# Macaca mulatta SEPTIN6 Septin

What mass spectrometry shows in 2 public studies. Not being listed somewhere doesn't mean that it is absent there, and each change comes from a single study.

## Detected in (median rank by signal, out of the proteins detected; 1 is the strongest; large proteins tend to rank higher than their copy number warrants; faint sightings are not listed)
- thymus	no. 240 of 6800 (1 study)
- supramarginal gyrus	no. 240 of 6200 (1 study)
- superior temporal gyrus	no. 340 of 6000 (1 study)
- frontal pole	no. 380 of 6000 (1 study)
- spleen	no. 460 of 6400 (1 study)
- primary visual cortex	no. 250 of 1200 (1 study)
- hypothalamus	no. 580 of 6100 (1 study)
- ovary	no. 520 of 4400 (1 study)
- entorhinal cortex	no. 320 of 1300 (1 study)
- dorsolateral prefrontal cortex	no. 340 of 1100 (1 study)
- cecum	no. 1000 of 6500 (1 study)
- hippocampus	no. 960 of 5800 (1 study)
- uterus	no. 1100 of 4800 (1 study)
- adrenal gland	no. 1500 of 7100 (1 study)
- stomach	no. 1500 of 6600 (1 study)
- femoral artery	no. 1200 of 3500 (1 study)
- femoral vein	no. 1300 of 3300 (1 study)
- ileocecum	no. 1900 of 5300 (1 study)
- fallopian tube	no. 2300 of 6400 (1 study)
- duodenum	no. 2300 of 5900 (1 study)
- carotid artery	no. 2200 of 4500 (1 study)
- aortic arch	no. 2500 of 4800 (1 study)
- lung	no. 3000 of 6200 (1 study)
- thyroid gland	no. 2700 of 5000 (1 study)
- pituitary gland	no. 3700 of 7200 (1 study)
- liver	no. 3400 of 4900 (1 study)
- kidney	no. 3900 of 5900 (1 study)